Title: pro-3 (Protein SDA1 homolog) in Caenorhabditis elegans

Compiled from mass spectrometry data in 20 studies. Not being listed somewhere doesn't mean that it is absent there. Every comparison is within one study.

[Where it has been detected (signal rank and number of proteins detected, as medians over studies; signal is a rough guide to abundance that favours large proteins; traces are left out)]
• young adult — rank 990 of 5200 (2 studies, 420 to 1600)
• gonad — rank 840 of 2500 (1 study)
• whole animal — rank 1700 of 5000 (3 studies, 850 to 2900)
• L4 larva — rank 1900 of 6000 (1 study)
• larva — rank 1600 of 3300 (1 study)
• whole body — rank 2200 of 5200 (6 studies, 1200 to 2600)
• whole organism — rank 2200 of 4800 (4 studies, 1300 to 3300)

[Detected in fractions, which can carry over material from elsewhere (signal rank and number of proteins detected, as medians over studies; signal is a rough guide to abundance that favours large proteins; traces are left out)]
• L4 larva, mitochondria — rank 900 of 5900 (1 study)

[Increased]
• whole adult Caenorhabditis elegans worms fed E. coli HT115 | ncl-1 RNAi vs control RNAi at adult day 6 | 1.7-fold (n=5)
• whole adult Caenorhabditis elegans worms fed E. coli HT115 | ncl-1 RNAi vs control RNAi at adult day 12 | 2-fold (n=5)

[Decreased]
• insoluble protein aggregates from Caenorhabditis elegans | day 6 vs day 0, wild type | 2.1-fold (n=3)
• soluble fraction of lysate from non-synchronized hsp-17 deletion Caenorhabditis elegans heated at 37 °C | added Hsp17 vs no added chaperone | quantified only in lysate alone (n=4)
• soluble fraction of lysate from non-synchronized hsp-17 deletion Caenorhabditis elegans heated at 37 °C | added Sip1 vs no added chaperone | quantified only in lysate alone (n=4)
• whole adult C. elegans worms | day 5 vs day 1 of adulthood, wild type | 7.3-fold (n=4)
• whole adult Caenorhabditis elegans worms fed E. coli HT115 | adult day 12 vs adult day 2, both control RNAi | 2.1-fold (n=5)
• whole 4-day-old adult Caenorhabditis elegans EG1285 unc-47p::GFP GABAergic reporter worms | 200 µg/mL silica nanoparticles vs water mock control | 1.5-fold (n=6)

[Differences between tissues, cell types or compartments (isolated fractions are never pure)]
• Caenorhabditis elegans | gonad vs intestine, single-worm tissue | quantified only in gonad, 1 worm (n=6)
• Caenorhabditis elegans | gonad vs intestine, tissue pooled from five worms | 9-fold higher (n=4)